**Proteins in undepleted blood serum of southern sea otters without cardiomyopathy**

Serum from southern sea otters (Enhydra lutris nereis) that did not have cardiomyopathy was digested with trypsin without first removing abundant proteins, and analysed by label-free LC-MS/MS. These animals served as controls in a search for blood markers of cardiomyopathy, a heart muscle disease that is a common cause of death in this sea otter population and is hard to diagnose in living animals. Many sea otter proteins are known only from genome predictions, so several carry provisional gene identifiers and names inferred from similarity.

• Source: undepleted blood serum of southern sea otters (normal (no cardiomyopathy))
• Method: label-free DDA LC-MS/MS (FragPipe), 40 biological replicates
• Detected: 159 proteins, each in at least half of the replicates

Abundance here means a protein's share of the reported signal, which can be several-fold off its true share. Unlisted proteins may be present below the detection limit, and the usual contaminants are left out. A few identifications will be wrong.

Rank	Symbol	Protein id	Description	Abundance (%)	Found in
1	LOC111148905	A0A2Y9JLE8	serum albumin	16	40/40
2	LOC111153700	A0A2Y9KAE0	apolipoprotein A-I isoform X1	8.8	40/40
3	LOC111147970	A0A2Y9JHF5	immunoglobulin kappa light chain-like	7.1	40/40
4	LOC111147689	A0A2Y9JJ49	Alpha-2-HS-glycoprotein	6.1	40/40
5	LOC111152947	A0A2Y9K1S8	Haptoglobin	5.9	40/40
6	LOC111159518	A0A2Y9L8H4	Hemopexin	4	40/40
7	LOC111146382	A0A2Y9JIF8	Alpha-1-acid glycoprotein	3.3	40/40
8	LOC111161841	A0A2Y9L6F4	C3-beta-c	2.6	40/40
9	LOC111140019	A0A2Y9IHJ9	Uncharacterized protein LOC111140019	2.1	40/40
10	LOC111149721	A0A2Y9JPU2	Serum amyloid A protein	1.5	34/40
11	LOC111159363	A0A2Y9L1M2	Beta-globin	1.5	40/40
12	LOC111154030	A0A2Y9K6R6	apolipoprotein A-IV	1.4	40/40
13	LOC111152244	A0A2Y9JZU9	C4a anaphylatoxin	1.3	40/40
14	LOC111151046	A0A2Y9JUL8	C4b-binding protein alpha chain	1.2	40/40
15	LOC111148820	A0A2Y9JLA2	Gc-globulin	1.1	40/40
16	LOC111156045	A0A2Y9KEZ7	hemoglobin subunit alpha-1/2	1.1	40/40
17	LOC111148485	A0A2Y9JIB0	alpha-1-antitrypsin	1	40/40
18	LOC111153860	A0A2Y9K660	Apolipoprotein C-III	1	40/40
19	LOC111147632	A0A2Y9JIS2	ceruloplasmin	0.99	40/40
20	LOC111153483	A0A2Y9K4L8	Clusterin	0.97	40/40
21	LOC111150965	A0A2Y9JUB5	complement factor H-like	0.97	40/40
22	LOC111151449	A0A2Y9JVN5	fetuin-B isoform X1	0.83	40/40
23	LOC111150927	A0A2Y9JTE4	Antithrombin-III	0.83	40/40
24	LOC111158701	A0A2Y9KTY8	Plasminogen	0.82	40/40
25	LOC111148821	A0A2Y9JP77	Bradykinin	0.73	40/40
26	LOC111145939	A0A2Y9J7L4	complement C5	0.67	40/40
27	LOC111158083	A0A2Y9KNR8	Apolipoprotein H	0.67	40/40
28	LOC111142180	A0A2Y9IQV6	alpha-2-macroglobulin	0.65	40/40
29	LOC111160621	A0A2Y9L0U4	apolipoprotein E	0.63	40/40
30	LOC111149560	A0A2Y9JS35	plasma protease C1 inhibitor	0.63	40/40
31	LOC111142064	A0A2Y9IXP2	pregnancy zone protein-like	0.62	40/40
32	LOC111160698	A0A2Y9L7W4	Apolipoprotein C-II	0.62	40/40
33	LOC111154842	A0A2Y9KAL1	Fibrinogen alpha chain	0.6	40/40
34	LOC111141260	A0A2Y9IMK2	Complement component C9	0.58	40/40
35	LOC111151239	A0A2Y9JUN7	alpha-2-antiplasmin isoform X2	0.51	40/40
36	LOC111150967	A0A2Y9JTR4	complement factor H-like	0.5	40/40
37	LOC111161816	A0A2Y9L869	leucine-rich alpha-2-glycoprotein	0.49	40/40
38	APOC1	P0DPG9	Apolipoprotein C-I	0.48	40/40
39	LOC111152198	A0A2Y9JZL0	C3/C5 convertase	0.46	40/40
40	LOC111149799	A0A2Y9JNU8	Prothrombin	0.45	40/40
41	LOC111158406	A0A2Y9KQV0	Uncharacterized protein LOC111158406	0.44	35/40
42	LOC111154821	A0A2Y9K9Q6	complement C1q subcomponent subunit C	0.41	40/40
43	LOC111143733	A0A2Y9J5P7	Fibronectin	0.4	40/40
44	LOC111149221	A0A2Y9JLB3	afamin	0.39	40/40
45	LOC111148953	A0A2Y9JKK0	immunoglobulin J chain	0.39	40/40
46	LOC111146998	A0A2Y9JKZ6	coagulation factor X isoform X1	0.38	40/40
47	LOC111146307	A0A2Y9J965	Alpha-1-microglobulin	0.38	40/40
48	LOC111140845	A0A2Y9IKJ4	complement component C7 isoform X2	0.33	40/40
49	LOC111143892	A0A2Y9IZ28	inter-alpha-trypsin inhibitor heavy chain H3 isoform X1	0.32	40/40
50	LOC111140869	A0A2Y9IS61	Glutathione peroxidase	0.3	40/40
51	LOC111143455	A0A2Y9J4D8	Complement component 8 subunit beta	0.29	40/40
52	LOC111144156	A0A2Y9IZH5	inter-alpha-trypsin inhibitor heavy chain H4	0.29	40/40
53	LOC111146056	A0A2Y9J957	complement component C8 gamma chain	0.27	40/40
54	LOC111143421	A0A2Y9IWW6	complement component C8 alpha chain	0.26	40/40
55	LOC111142397	A0A2Y9IZB7	heparin cofactor 2	0.25	40/40
56	LOC111155039	A0A2Y9KAL8	Apolipoprotein D	0.25	40/40
57	LOC111151505	A0A2Y9K0H8	vitronectin	0.25	40/40
58	LOC111146078	A0A2Y9J982	Actin-depolymerizing factor	0.23	40/40
59	LOC111162491	A0A2Y9L9A7	complement C3-like	0.21	40/40
60	LOC111159747	A0A2Y9L363	complement C1s subcomponent	0.2	40/40
61	LOC111141090	A0A2Y9ILR7	Complement component C6	0.2	40/40
62	LOC111158627	A0A2Y9KYS7	inter-alpha-trypsin inhibitor heavy chain H2	0.19	40/40
63	LOC111140874	A0A2Y9IKP6	Selenoprotein P	0.19	40/40
64	LOC111138902	A0A2Y9IKP3	CD5 antigen-like isoform X1	0.18	40/40
65	LOC111154142	A0A2Y9KIX4	apolipoprotein B-100	0.17	40/40
66	LOC111143858	A0A2Y9J6K6	inter-alpha-trypsin inhibitor heavy chain H1 isoform X1	0.17	40/40
67	LOC111150587	A0A2Y9JS01	properdin	0.16	40/40
68	LOC111144247	A0A2Y9J371	cathelicidin antimicrobial peptide	0.16	40/40
69	LOC111159719	A0A2Y9KVE4	Complement subcomponent C1r	0.16	40/40
70	LOC111145040	A0A2Y9J4D5	Deleted in malignant brain tumors 1 protein	0.15	37/40
71	LOC111148875	A0A2Y9JP95	Vitamin K-dependent protein S	0.15	40/40
72	LOC111152306	A0A2Y9JZA8	Apolipoprotein M	0.14	40/40
73	LOC111140693	A0A2Y9IIX6	ribonuclease pancreatic-like	0.13	40/40
74	LOC111151098	A0A2Y9JUB6	C4b-binding protein beta chain	0.12	40/40
75	LOC111149250	A0A2Y9JW93	C-X-C motif chemokine	0.11	38/40
76	LOC111155194	A0A2Y9KP67	carboxypeptidase N subunit 2	0.1	40/40
77	LOC111160516	A0A2Y9KZ69	Angiotensin 1-10	0.1	40/40
78	LOC111140516	A0A2Y9IIG6	Beta-2-microglobulin	0.098	39/40
79	LOC111150830	A0A2Y9K3A0	complement factor H-related protein 2	0.095	40/40
80	LOC111152312	A0A2Y9KAJ8	C3/C5 convertase	0.092	40/40
81	LOC111145604	A0A2Y9J9G6	zinc-alpha-2-glycoprotein	0.086	40/40
82	LOC111151609	A0A2Y9K111	histidine-rich glycoprotein	0.084	39/40
83	LOC111141858	A0A2Y9IQ89	Lipopolysaccharide-binding protein	0.083	40/40
84	LOC111155213	A0A2Y9KC26	complement factor I	0.077	40/40
85	LOC111157524	A0A2Y9KTY0	Fibulin-1	0.076	40/40
86	LOC111142535	A0A2Y9J094	Transthyretin	0.074	37/40
87	LOC111148662	A0A2Y9JJ95	alpha-1-antichymotrypsin	0.071	40/40
88	LOC111145306	A0A2Y9J4S2	hyaluronan-binding protein 2	0.07	40/40
89	LOC111158974	A0A2Y9KTE6	Christmas factor	0.066	40/40
90	LOC111147094	A0A2Y9JLF1	carboxypeptidase B2	0.065	40/40
91	LOC111144144	A0A2Y9IZF3	tetranectin isoform X1	0.065	40/40
92	LOC111144926	A0A2Y9J2S5	Retinol-binding protein	0.06	36/40
93	LOC111160249	A0A2Y9KYZ3	actin, cytoplasmic 2	0.059	40/40
94	LOC111161597	A0A2Y9LBU2	thrombospondin-1	0.058	40/40
95	LOC111140024	A0A2Y9ILB4	Uncharacterized protein LOC111140024	0.055	35/40
96	LOC111151135	A0A2Y9K4P6	coagulation factor XIII B chain	0.052	40/40
97	LOC111139871	A0A2Y9IPN7	alpha-1B-glycoprotein	0.051	38/40
98	LOC111138612	A0A2Y9ICB6	Glycosyl-phosphatidylinositol-specific phospholipase D	0.047	40/40
99	LOC111151715	A0A2Y9JWT3	pigment epithelium-derived factor-like	0.041	38/40
100	LOC111148596	A0A2Y9JJ27	plasma serine protease inhibitor isoform X2	0.041	36/40
101	LOC111151490	A0A2Y9JVT4	Amine oxidase	0.04	36/40
102	LOC111151190	A0A2Y9JV67	polymeric immunoglobulin receptor	0.039	40/40
103	LOC111153035	A0A2Y9K2Q0	phosphatidylcholine-sterol acyltransferase	0.038	40/40
104	LOC111145084	A0A2Y9J4J4	carboxypeptidase N catalytic chain	0.037	40/40
105	LOC111160482	A0A2Y9L6W7	actin, alpha skeletal muscle	0.036	34/40
106	LOC111147606	A0A2Y9JEP0	Acid sphingomyelinase-like phosphodiesterase	0.036	40/40
107	LOC111142459	A0A2Y9ISR0	immunoglobulin lambda-1 light chain-like isoform X1	0.035	23/40
108	LOC111148780	A0A2Y9JJX4	corticosteroid-binding globulin	0.035	37/40
109	LOC111156079	A0A2Y9KGX6	insulin-like growth factor-binding protein complex acid labile subunit	0.031	35/40
110	LOC111146029	A0A2Y9J813	ficolin-1-like	0.03	36/40
111	LOC111157500	A0A2Y9KZQ2	Myoglobin	0.028	32/40
112	LOC111143781	A0A2Y9IYB1	N-acetylmuramoyl-L-alanine amidase	0.027	39/40
113	LOC111160258	A0A2Y9LBR1	Galectin-3-binding protein	0.026	39/40
114	LOC111155072	A0A2Y9KNM3	inhibitor of carbonic anhydrase-like	0.023	30/40
115	LOC111160850	A0A2Y9L0W1	vitamin K-dependent protein C isoform X2	0.023	36/40
116	LOC111139075	A0A2Y9IE10	Pentaxin	0.023	25/40
117	LOC111148695	A0A2Y9JJK8	kallistatin	0.023	36/40
118	LOC111155099	A0A2Y9KAW3	biotinidase isoform X2	0.022	40/40
119	LOC111149239	A0A2Y9JLD3	hepatocyte growth factor activator	0.022	39/40
120	LOC111141546	A0A2Y9IMV4	cystatin-C	0.021	26/40
121	LOC111162035	A0A2Y9LJN8	extracellular matrix protein 1	0.02	39/40
122	LOC111141981	A0A2Y9IXA8	Lysozyme	0.02	38/40
123	LOC111141160	A0A2Y9IKN2	coagulation factor XII isoform X2	0.018	40/40
124	LOC111144530	A0A2Y9J0V1	plasma kallikrein	0.016	37/40
125	LOC111150744	A0A2Y9JTH8	coagulation factor V	0.015	40/40
126	LOC111147579	A0A2Y9JEH6	Platelet-activating factor acetylhydrolase	0.015	34/40
127	LOC111155475	A0A2Y9KC79	Folate gamma-glutamyl hydrolase	0.013	38/40
128	LOC111151363	A0A2Y9JVC3	Amine oxidase	0.013	21/40
129	LOC111162175	A0A2Y9LER3	Fructose-bisphosphate aldolase	0.012	28/40
130	LOC111147145	A0A2Y9JCJ4	coagulation factor VII isoform X2	0.011	32/40
131	LOC111141793	A0A2Y9ISN3	phospholipid transfer protein	0.0099	39/40
132	LOC111140988	A0A2Y9INR5	Monocyte differentiation antigen CD14	0.009	26/40
133	LOC111148961	A0A2Y9JPN3	Cysteinylglycine-S-conjugate dipeptidase	0.0088	36/40
134	LOC111147542	A0A2Y9JI77	alpha-1,2-Mannosidase	0.0082	39/40
135	LOC111161541	A0A2Y9LH49	xaa-Pro dipeptidase isoform X1	0.0082	38/40
136	LOC111157077	A0A2Y9KRV2	Insulin-like growth factor-binding protein 3	0.0081	22/40
137	LOC111148342	A0A2Y9JIZ1	betaine--homocysteine S-methyltransferase 1 isoform X2	0.008	22/40
138	LOC111161686	A0A2Y9LC89	Adipsin	0.0078	23/40
139	LOC111148204	A0A2Y9JL91	pulmonary surfactant-associated protein B	0.0075	22/40
140	LOC111147948	A0A2Y9JQ51	mannan-binding lectin serine protease 1 isoform X1	0.0072	29/40
141	LOC111150858	A0A2Y9JXE9	Sulfhydryl oxidase	0.0071	25/40
142	LOC111146005	A0A2Y9JH21	78 kDa glucose-regulated protein	0.0067	37/40
143	LOC111144101	A0A2Y9IZ91	hepatocyte growth factor-like protein	0.0067	35/40
144	LOC111148173	A0A2Y9JL46	prenylcysteine oxidase 1 isoform X1	0.0065	29/40
145	LOC111148277	A0A2Y9JRL9	thrombospondin-4	0.0057	26/40
146	LOC111151085	A0A2Y9K4G7	complement factor H-related protein 5 isoform X1	0.0054	26/40
147	LOC111147163	A0A2Y9JCK2	plastin-2	0.0049	26/40
148	LOC111148014	A0A2Y9JGB3	EGF-containing fibulin-like extracellular matrix protein 1	0.0046	34/40
149	LOC111147900	A0A2Y9JFP3	Malate dehydrogenase	0.0045	25/40
150	LOC111144740	A0A2Y9J5B5	prosaposin isoform X3	0.0037	21/40
151	LOC111162530	A0A2Y9LLW1	intercellular adhesion molecule 1	0.0035	24/40
152	LOC111145207	A0A2Y9J7H1	Lipase	0.0035	22/40
153	LOC111138938	A0A2Y9IE58	Protein S100	0.0035	26/40
154	LOC111144126	A0A2Y9IZC9	lactotransferrin isoform X1	0.0027	22/40
155	LOC111154104	A0A2Y9K719	Xanthine dehydrogenase	0.0026	27/40
156	LOC111143412	A0A2Y9IWD1	vascular cell adhesion protein 1 isoform X1	0.0025	26/40
157	LOC111149233	A0A2Y9JMR4	Superoxide dismutase	0.0024	20/40
158	LOC111151618	A0A2Y9K121	Insulin-like growth factor-binding protein 4	0.0015	25/40
159	LOC111141300	A0A2Y9ILJ6	Transforming growth factor-beta-induced protein ig-h3	0.0015	21/40

Albumin leads the list, followed by apolipoprotein A-I, immunoglobulin light chain, fetuin-A (alpha-2-HS-glycoprotein), haptoglobin and hemopexin, much as in serum from other mammals. Acute-phase proteins such as serum amyloid A and alpha-1-acid glycoprotein are prominent, which may reflect the health of free-ranging animals. Hemoglobin chains are present, probably from some red cell lysis during sampling, and fibrinogen alpha chain persists at a low level after clotting.